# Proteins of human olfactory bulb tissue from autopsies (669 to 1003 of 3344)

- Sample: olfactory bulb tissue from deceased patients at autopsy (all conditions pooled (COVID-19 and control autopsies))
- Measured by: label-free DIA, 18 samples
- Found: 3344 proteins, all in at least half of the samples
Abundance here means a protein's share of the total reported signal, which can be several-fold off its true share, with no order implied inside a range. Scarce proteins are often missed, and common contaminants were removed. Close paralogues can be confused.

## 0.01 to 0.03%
gene	description
ACAT2	Acetyl-CoA acetyltransferase, cytosolic
ACLY	ATP-citrate synthase
ACOT2/ACOT1	Acyl-coenzyme A thioesterase 2, mitochondrial
ACTN1	Alpha-actinin-1
ACTN4	Alpha-actinin-4
ACTR1A	Alpha-centractin
ACTR3	Actin-related protein 3
AGL	Glycogen debranching enzyme
AIFM1	Apoptosis-inducing factor 1, mitochondrial
AKR1A1	Aldo-keto reductase family 1 member A1
ALAD	Delta-aminolevulinic acid dehydratase
ALCAM	CD166 antigen
AMPH	Amphiphysin
ANXA11	Annexin A11
ANXA4	Annexin A4
ANXA7	Annexin A7
AP1B1	AP-1 complex subunit beta-1
AP2S1	AP-2 complex subunit sigma
APEH	Acylamino-acid-releasing enzyme
APEX1	DNA repair nuclease/redox regulator APEX1
ARL6IP1	ADP-ribosylation factor-like protein 6-interacting protein 1
ARPC3	Actin-related protein 2/3 complex subunit 3
ASAH1	Acid ceramidase
ATP2B1	Plasma membrane calcium-transporting ATPase 1
ATP2B2	Plasma membrane calcium-transporting ATPase 2
ATP5MK	ATP synthase F(0) complex subunit k, mitochondrial
ATP5PD	ATP synthase peripheral stalk subunit d, mitochondrial
ATP6V0D1	V-type proton ATPase subunit d 1
ATP6V1C1	V-type proton ATPase subunit C 1
ATP6V1D	V-type proton ATPase subunit D
BCAS1	Breast carcinoma-amplified sequence 1
BGN	Biglycan
BLVRA	Biliverdin reductase A
BPNT1	3'(2'),5'-bisphosphate nucleotidase 1
BSCL2	Seipin
C1QBP	Complement component 1 Q subcomponent-binding protein, mitochondrial
CAP2	Adenylyl cyclase-associated protein 2
CAPNS1	Calpain small subunit 1
CAPZA1	F-actin-capping protein subunit alpha-1
CAV1	Caveolin-1
CCT5	T-complex protein 1 subunit epsilon
CD200	OX-2 membrane glycoprotein
CD38	ADP-ribosyl cyclase/cyclic ADP-ribose hydrolase 1
CFL2	Cofilin-2
CORO1C	Coronin-1C
COX5B	Cytochrome c oxidase subunit 5B, mitochondrial
COX7A2	Cytochrome c oxidase subunit 7A2, mitochondrial
CP	Ceruloplasmin
CPPED1	Serine/threonine-protein phosphatase CPPED1
CRP	C-reactive protein
CRYZ	Quinone oxidoreductase
CSNK2A1	Casein kinase II subunit alpha
CSTB	Cystatin-B
CTSZ	Cathepsin Z
CYB5R1	NADH-cytochrome b5 reductase 1
CYCS	Cytochrome c
CYRIB	CYFIP-related Rac1 interactor B
DCLK2	Serine/threonine-protein kinase DCLK2
DCXR	L-xylulose reductase
DDAH2	Putative hydrolase DDAH2
DDB1	DNA damage-binding protein 1
DDX1	ATP-dependent RNA helicase DDX1
DDX19A	ATP-dependent RNA helicase DDX19A
DDX39B	Spliceosome RNA helicase DDX39B
DHRS7	Dehydrogenase/reductase SDR family member 7
DHX9	ATP-dependent RNA helicase A
DLST	Dihydrolipoyllysine-residue succinyltransferase component of 2-oxoglutarate dehydrogenase complex, mitochondrial
DNAJA1	DnaJ homolog subfamily A member 1
DNAJC5	DnaJ homolog subfamily C member 5
DNM1L	Dynamin-1-like protein
DNM3	Dynamin-3
DPP7	Dipeptidyl peptidase 2
DSTN	Destrin
DYNC1I2	Cytoplasmic dynein 1 intermediate chain 2
DYNC1LI2	Cytoplasmic dynein 1 light intermediate chain 2
DYNLL1/DYNLL2	Dynein light chain 1, cytoplasmic
ECHDC1	Ethylmalonyl-CoA decarboxylase
EEF1B2	Elongation factor 1-beta
EHD2	EH domain-containing protein 2
EIF4B	Eukaryotic translation initiation factor 4B
EMD	Emerin
ENDOD1	Endonuclease domain-containing 1 protein
ENOPH1	Enolase-phosphatase E1
ENPP6	Glycerophosphocholine cholinephosphodiesterase ENPP6
ERLIN2	Erlin-2
ETFA	Electron transfer flavoprotein subunit alpha, mitochondrial
F13A1	Coagulation factor XIII A chain
FGG	Fibrinogen gamma chain
FH	Fumarate hydratase, mitochondrial
FLOT1	Flotillin-1
FLOT2	Flotillin-2
FTL	Ferritin light chain
GARS1	Glycine--tRNA ligase
GATM	Glycine amidinotransferase, mitochondrial
GGCT	Gamma-glutamylcyclotransferase
GLS	Glutaminase kidney isoform, mitochondrial
GNA13	Guanine nucleotide-binding protein subunit alpha-13
GNB4	Guanine nucleotide-binding protein subunit beta-4
GNG2	Guanine nucleotide-binding protein G(I)/G(S)/G(O) subunit gamma-2
GNPDA1	Glucosamine-6-phosphate deaminase 1
GPD2	Glycerol-3-phosphate dehydrogenase, mitochondrial
GPRIN1	G protein-regulated inducer of neurite outgrowth 1
GPX4	Phospholipid hydroperoxide glutathione peroxidase GPX4
GRHPR	Glyoxylate reductase/hydroxypyruvate reductase
GSTM2	Glutathione S-transferase Mu 2
GUK1	Guanylate kinase
GYS1	Glycogen [starch] synthase, muscle
H1-10	Histone H1.10
H1-4	Histone H1.4
HAPLN1	Hyaluronan and proteoglycan link protein 1
HMGA1	High mobility group protein HMG-I/HMG-Y
HMGB2	High mobility group protein B2
HNRNPH1/HNRNPH2	Heterogeneous nuclear ribonucleoprotein H
HNRNPL	Heterogeneous nuclear ribonucleoprotein L
HNRNPR	Heterogeneous nuclear ribonucleoprotein R
HPRT1	Hypoxanthine-guanine phosphoribosyltransferase
HPX	Hemopexin
HRAS	GTPase HRas
HSD17B4	Peroxisomal multifunctional enzyme type 2
HSDL1	Inactive hydroxysteroid dehydrogenase-like protein 1
HSDL2	Hydroxysteroid dehydrogenase-like protein 2
HSPG2	Basement membrane-specific heparan sulfate proteoglycan core protein
HSPH1	Heat shock protein 105 kDa
IGHM	Immunoglobulin heavy constant mu
IGLC2/IGLC3	Immunoglobulin lambda constant 2
ILF2	Interleukin enhancer-binding factor 2
ILF3	Interleukin enhancer-binding factor 3
IMMT	MICOS complex subunit MIC60
IPO7	Importin-7
ISOC1	Isochorismatase domain-containing protein 1
ITGA6	Integrin alpha-6
IVD	Isovaleryl-CoA dehydrogenase, mitochondrial
JAM3	Junctional adhesion molecule C
L1CAM	Neural cell adhesion molecule L1
LAMB2	Laminin subunit beta-2
LAMC1	Laminin subunit gamma-1
LAMP2	Lysosome-associated membrane glycoprotein 2
LANCL2	LanC-like protein 2
LLGL1	Lethal(2) giant larvae protein homolog 1
LONP1	Lon protease homolog, mitochondrial
LTA4H	Leukotriene A-4 hydrolase
MAOA	Amine oxidase [flavin-containing] A
MAPRE3	Microtubule-associated protein RP/EB family member 3
MAT2A	S-adenosylmethionine synthase isoform type-2
MBOAT7	Membrane-bound acylglycerophosphatidylinositol O-acyltransferase MBOAT7
ME1	NADP-dependent malic enzyme
MPC2	Mitochondrial pyruvate carrier 2
MPI	Mannose-6-phosphate isomerase
MTCH1	Mitochondrial carrier homolog 1
MTSS2	Protein MTSS 2
MYADM	Myeloid-associated differentiation marker
MYH10	Myosin-10
MYH14	Myosin-14
MYL6	Myosin light polypeptide 6
MYL9	Myosin regulatory light polypeptide 9
MYO5A	Unconventional myosin-Va
NAGK	N-acetyl-D-glucosamine kinase
NAMPT	Nicotinamide phosphoribosyltransferase
NDUFA10	NADH dehydrogenase [ubiquinone] 1 alpha subcomplex subunit 10, mitochondrial
NDUFS3	NADH dehydrogenase [ubiquinone] iron-sulfur protein 3, mitochondrial
NHERF1	Na(+)/H(+) exchange regulatory cofactor NHE-RF1
NONO	Non-POU domain-containing octamer-binding protein
NPM1	Nucleophosmin
NUDC	Nuclear migration protein nudC
OLA1	Obg-like ATPase 1
OPA1	Dynamin-like GTPase OPA1, mitochondrial
P4HB	Protein disulfide-isomerase
PA2G4	Proliferation-associated protein 2G4
PAFAH1B2	Platelet-activating factor acetylhydrolase IB subunit alpha2
PAFAH1B3	Platelet-activating factor acetylhydrolase IB subunit alpha1
PALM	Paralemmin-1
PBXIP1	Pre-B-cell leukemia transcription factor-interacting protein 1
PCBP1	Poly(rC)-binding protein 1
PCBP2	Poly(rC)-binding protein 2
PCMT1	Protein-L-isoaspartate(D-aspartate) O-methyltransferase
PCYOX1	Prenylcysteine oxidase 1
PCYT2	Ethanolamine-phosphate cytidylyltransferase
PDXP	Chronophin
PEPD	Xaa-Pro dipeptidase
PFKL	ATP-dependent 6-phosphofructokinase, liver type
PGLS	6-phosphogluconolactonase
PGM2	Phosphopentomutase
PGM2L1	Glucose 1,6-bisphosphate synthase
PGM3	Phosphoacetylglucosamine mutase
PGRMC1	Membrane-associated progesterone receptor component 1
PHB1	Prohibitin 1
PITPNA	Phosphatidylinositol transfer protein alpha isoform
PLCD1	1-phosphatidylinositol 4,5-bisphosphate phosphodiesterase delta-1
PLSCR4	Phospholipid scramblase 4
PMVK	Phosphomevalonate kinase
PNP	Purine nucleoside phosphorylase
PON2	Serum paraoxonase/arylesterase 2
PPA1	Inorganic pyrophosphatase
PPIF	Peptidyl-prolyl cis-trans isomerase F, mitochondrial
PPP1CB	Serine/threonine-protein phosphatase PP1-beta catalytic subunit
PRAF2	PRA1 family protein 2
PRKAR1A	cAMP-dependent protein kinase type I-alpha regulatory subunit
PRKAR2A	cAMP-dependent protein kinase type II-alpha regulatory subunit
PRKDC	DNA-dependent protein kinase catalytic subunit
PRMT5	Protein arginine N-methyltransferase 5
PRPS1	Ribose-phosphate pyrophosphokinase 1
PRXL2A	Peroxiredoxin-like 2A
PSMA1	Proteasome subunit alpha type-1
PSMA2	Proteasome subunit alpha type-2
PSMA3	Proteasome subunit alpha type-3
PSMA5	Proteasome subunit alpha type-5
PSMB2	Proteasome subunit beta type-2
PSMB4	Proteasome subunit beta type-4
PSMB5	Proteasome subunit beta type-5
PSMB6	Proteasome subunit beta type-6
PSMC5	26S proteasome regulatory subunit 8
PSMD13	26S proteasome non-ATPase regulatory subunit 13
PSMD2	26S proteasome non-ATPase regulatory subunit 2
PTGES3	Prostaglandin E synthase 3
PTGR2	Prostaglandin reductase 2
RAB21	Ras-related protein Rab-21
RAB3C	Ras-related protein Rab-3C
RALA	Ras-related protein Ral-A
RAP1A	Ras-related protein Rap-1A
RAP1GDS1	Rap1 GTPase-GDP dissociation stimulator 1
RAP2A	Ras-related protein Rap-2a
RHEB	GTP-binding protein Rheb
RHOA	Transforming protein RhoA
RHOG	Rho-related GTP-binding protein RhoG
RIDA	2-iminobutanoate/2-iminopropanoate deaminase
RPL14	Large ribosomal subunit protein eL14
RPL21	Large ribosomal subunit protein eL21
RPL23	Large ribosomal subunit protein uL14
RPL32	Large ribosomal subunit protein eL32
RPL34	Large ribosomal subunit protein eL34
RPL38	Large ribosomal subunit protein eL38
RPL5	Large ribosomal subunit protein uL18
RPLP0	Large ribosomal subunit protein uL10
RPN1	Dolichyl-diphosphooligosaccharide--protein glycosyltransferase subunit 1
RPN2	Dolichyl-diphosphooligosaccharide--protein glycosyltransferase subunit 2
RPS11	Small ribosomal subunit protein uS17
RPS15A	Small ribosomal subunit protein uS8
RPS16	Small ribosomal subunit protein uS9
RPS20	Small ribosomal subunit protein uS10
RPS27	Small ribosomal subunit protein eS27
RPS5	Small ribosomal subunit protein uS7
RTCB	RNA-splicing ligase RtcB homolog
RUVBL2	RuvB-like 2
S100A11	Protein S100-A11
S100A13	Protein S100-A13
S100B	Protein S100-B
SAMM50	Sorting and assembly machinery component 50 homolog
SARS1	Serine--tRNA ligase, cytoplasmic
SBDS	Ribosome maturation protein SBDS
SCAMP5	Secretory carrier-associated membrane protein 5
SCARB2	Lysosome membrane protein 2
SFPQ	Splicing factor, proline- and glutamine-rich
SHMT2	Serine hydroxymethyltransferase, mitochondrial
SLC16A1	Monocarboxylate transporter 1
SLC17A7	Vesicular glutamate transporter 1
SLC1A4	Neutral amino acid transporter A
SLC25A12	Electrogenic aspartate/glutamate antiporter SLC25A12, mitochondrial
SLC2A1	Solute carrier family 2, facilitated glucose transporter member 1
SLC44A1	Choline transporter-like protein 1
SLC6A11	Sodium- and chloride-dependent GABA transporter 3
SLC7A5	Large neutral amino acids transporter small subunit 1
SLC8A2	Sodium/calcium exchanger 2
SNCA	Alpha-synuclein
SND1	Staphylococcal nuclease domain-containing protein 1
SNRPD3	Small nuclear ribonucleoprotein Sm D3
SNTB1	Beta-1-syntrophin
SNX3	Sorting nexin-3
SRSF7	Serine/arginine-rich splicing factor 7
SSB	Lupus La protein
STK32C	Serine/threonine-protein kinase 32C
STX7	Syntaxin-7
SUB1	Activated RNA polymerase II transcriptional coactivator p15
SURF4	Surfeit locus protein 4
SYNJ1	Synaptojanin-1
SYNM	Synemin
TAGLN	Transgelin
TAGLN2	Transgelin-2
TBC1D24	TBC1 domain family member 24
TECR	Very-long-chain enoyl-CoA reductase
TFG	Protein TFG
TGFBI	Transforming growth factor-beta-induced protein ig-h3
TINAGL1	Tubulointerstitial nephritis antigen-like
TJP2	Tight junction protein 2
TLN1	Talin-1
TMEM109	Voltage-gated monoatomic cation channel TMEM109
TMEM163	Transmembrane protein 163
TMEM205	Transmembrane protein 205
TMX1	Thioredoxin-related transmembrane protein 1
TRAP1	Heat shock protein 75 kDa, mitochondrial
TSPO	Translocator protein
TXNL1	Thioredoxin-like protein 1
TXNRD1	Thioredoxin reductase 1, cytoplasmic
UBE2N	Ubiquitin-conjugating enzyme E2 N
UBE2V2	Ubiquitin-conjugating enzyme E2 variant 2
USP14	Ubiquitin carboxyl-terminal hydrolase 14
USP5	Ubiquitin carboxyl-terminal hydrolase 5
WDR17	WD repeat-containing protein 17
WDR77	Methylosome protein WDR77
WIPI2	WD repeat domain phosphoinositide-interacting protein 2
XRCC6	X-ray repair cross-complementing protein 6
YARS1	Tyrosine--tRNA ligase, cytoplasmic
YES1	Tyrosine-protein kinase Yes
YKT6	Synaptobrevin homolog YKT6

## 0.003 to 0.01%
gene name	description
ACP1	Low molecular weight phosphotyrosine protein phosphatase
AFG3L2	Mitochondrial inner membrane m-AAA protease component AFG3L2
AGAP3	Arf-GAP with GTPase, ANK repeat and PH domain-containing protein 3
ANLN	Anillin
APPL1	DCC-interacting protein 13-alpha
C4A/C4B	Complement C4-A
CAMK2B	Calcium/calmodulin-dependent protein kinase type II subunit beta
CDC37	Hsp90 co-chaperone Cdc37
COL14A1	Collagen alpha-1(XIV) chain
GMPPB	Mannose-1-phosphate guanylyltransferase catalytic subunit beta
IARS2	Isoleucine--tRNA ligase, mitochondrial
IDH1	Isocitrate dehydrogenase [NADP] cytoplasmic
IGLL5	Immunoglobulin lambda-like polypeptide 5
ISG15	Ubiquitin-like protein ISG15
MAP6	Microtubule-associated protein 6
MATR3	Matrin-3
MRAS	Ras-related protein M-Ras
MTHFD1	C-1-tetrahydrofolate synthase, cytoplasmic
NADK2	NAD kinase 2, mitochondrial
NAXE	NAD(P)H-hydrate epimerase
NDUFA11	NADH dehydrogenase [ubiquinone] 1 alpha subcomplex subunit 11
NDUFS7	NADH dehydrogenase [ubiquinone] iron-sulfur protein 7, mitochondrial
PALS2	Protein PALS2
PRKCE	Protein kinase C epsilon type
PSMD3	26S proteasome non-ATPase regulatory subunit 3
PSME1	Proteasome activator complex subunit 1
PSME2	Proteasome activator complex subunit 2
SERPING1	Plasma protease C1 inhibitor
SLC12A5	Solute carrier family 12 member 5
SLC25A6	ADP/ATP translocase 3
STXBP6	Syntaxin-binding protein 6
TLN2	Talin-2